Chlamydomonas reinhardtii CHLRE_09g411200v5, Uncharacterized protein

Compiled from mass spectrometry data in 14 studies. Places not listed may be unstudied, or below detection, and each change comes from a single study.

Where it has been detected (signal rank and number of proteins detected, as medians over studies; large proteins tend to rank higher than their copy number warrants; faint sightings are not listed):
- cultured cells	#860 of 2600 (12 studies, middle half 740 to 1100)

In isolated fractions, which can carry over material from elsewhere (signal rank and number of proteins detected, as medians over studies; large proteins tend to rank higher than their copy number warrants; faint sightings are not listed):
- thylakoids, BN-PAGE gel region	#40 of 820 (1 study)
- cultured cells, thylakoids	#400 of 2200 (1 study)